Title: Caenorhabditis elegans rab-6.1 Ras-related protein rab-6.1

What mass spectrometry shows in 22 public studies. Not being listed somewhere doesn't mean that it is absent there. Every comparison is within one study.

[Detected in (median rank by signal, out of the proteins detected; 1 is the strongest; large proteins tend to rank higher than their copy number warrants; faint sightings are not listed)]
- whole worm [#280 of 1400 (1 study)]
- adult worm [#390 of 2100 (1 study)]
- intestine [#780 of 2100 (1 study)]
- whole body [#1500 of 5100 (4 studies, 590 to 1900)]
- gonad [#1200 of 2500 (1 study)]
- gravid adult [#1500 of 3400 (1 study)]
- L4 larva [#2600 of 6000 (1 study)]
- dauer larva [#2000 of 3100 (1 study)]
- whole organism [#2200 of 3800 (5 studies, 540 to 3100)]
- whole animal [#2400 of 4300 (3 studies, 1300 to 3000)]
- larva [#2100 of 3300 (1 study)]
- young adult [#3000 of 5200 (2 studies, 2500 to 3600)]

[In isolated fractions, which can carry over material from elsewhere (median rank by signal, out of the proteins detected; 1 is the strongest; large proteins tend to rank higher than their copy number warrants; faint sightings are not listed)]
- L4 larva, mitochondria [#1500 of 5900 (1 study)]

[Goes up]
- insoluble fraction of lysate from non-synchronized hsp-17 deletion Caenorhabditis elegans heated at 37 °C; added Sip1 vs no added chaperone: 4-fold (n=4)
- whole adult C. elegans worms; day 5 vs day 1 of adulthood, wild type: 1.6-fold (n=4)

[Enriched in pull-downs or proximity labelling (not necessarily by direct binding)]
- GFP-Trap pull-downs from Caenorhabditis elegans; GCN-1 pull-down vs N2 control: 2.3-fold (n=3)

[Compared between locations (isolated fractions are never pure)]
- Caenorhabditis elegans; gonad vs intestine, single-worm tissue: 2.8-fold lower (n=6)
- Caenorhabditis elegans; gonad vs intestine, tissue pooled from five worms: 2.6-fold lower (n=4)
- Caenorhabditis elegans; gonad vs intestine: 2.7-fold lower (n=3)